**Rattus norvegicus Calcium channel flower homolog (Cacfd1)**

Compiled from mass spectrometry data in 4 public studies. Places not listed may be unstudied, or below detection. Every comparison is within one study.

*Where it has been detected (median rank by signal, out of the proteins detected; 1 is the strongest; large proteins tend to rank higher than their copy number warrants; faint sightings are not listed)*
heart — #3200 of 6700 (1 study)
neurointermediate lobe of pituitary — #4300 of 7000 (1 study)
INS-1E cells — #5200 of 10000 (1 study)

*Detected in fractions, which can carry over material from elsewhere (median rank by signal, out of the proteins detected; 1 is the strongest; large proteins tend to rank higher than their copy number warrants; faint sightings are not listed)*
brain, synaptic vesicles — #880 of 3200 (1 study)

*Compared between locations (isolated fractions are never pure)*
Rattus norvegicus INS-1E cells | cytoplasm vs total lysate | 4.2-fold lower (n=3)
Rattus norvegicus INS-1E cells | nucleus vs total lysate | 7-fold lower (n=3)